STAT1 proximity partners (BioID) in mouse RAW 264.7 macrophages after 2 h of IFN-β

RAW 264.7 mouse macrophages expressing a doxycycline-inducible STAT1–BirA* fusion were labelled with biotin, and proteins biotinylated near STAT1 were captured on streptavidin. Cells stimulated with interferon-β for 2 hours were compared with unstimulated cells. Type I interferon activates JAK kinases that phosphorylate STAT1 and STAT2, which together with IRF9 form the ISGF3 transcription factor. In contrast to the usual view of ISGF3 forming in the cytoplasm, this study's findings suggest that STAT2 and IRF9 already form a complex in resting cells and that the full ISGF3 complex assembles on DNA.

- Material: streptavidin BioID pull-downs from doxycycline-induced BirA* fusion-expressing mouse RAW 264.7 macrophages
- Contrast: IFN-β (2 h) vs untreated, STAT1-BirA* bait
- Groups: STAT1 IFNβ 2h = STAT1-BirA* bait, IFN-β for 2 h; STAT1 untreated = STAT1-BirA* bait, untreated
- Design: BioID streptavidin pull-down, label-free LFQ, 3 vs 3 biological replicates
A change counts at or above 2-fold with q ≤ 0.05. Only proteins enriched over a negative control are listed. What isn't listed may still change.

Of 2088 proteins compared, 1 was higher and none lower in “STAT1 IFNβ 2h” than in “STAT1 untreated”.

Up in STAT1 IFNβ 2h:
Gene	Protein id	Description	Factor	Consistent replicates
Stat2	Q9WVL2	Signal transducer and activator of transcription 2	3.7x	3/3

STAT2 labelling near STAT1 rises after short interferon-β stimulation, fitting the recruitment of STAT1 into the ISGF3 complex with STAT2.